# MPN domain-containing protein (Abraxas2), Cavia porcellus

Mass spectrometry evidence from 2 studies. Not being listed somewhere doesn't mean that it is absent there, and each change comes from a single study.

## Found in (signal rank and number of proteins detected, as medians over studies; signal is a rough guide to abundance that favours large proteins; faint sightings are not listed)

- sclera — no. 2700 of 6100 (1 study)
- retina — no. 3100 of 6600 (1 study)
- choroid — no. 3400 of 6700 (1 study)

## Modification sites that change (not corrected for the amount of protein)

- S407 phosphorylation (XP_012999083.2): aortic constriction plus isoproterenol heart failure vs sham control [left ventricle free wall of guinea pig hearts]: 2.6x higher (n=4)
- S407 phosphorylation (XP_012999083.2): SB p38 inhibitor treatment vs no inhibitor, both in aortic constriction plus isoproterenol heart failure [left ventricle free wall of guinea pig hearts]: 2.4x lower (n=4)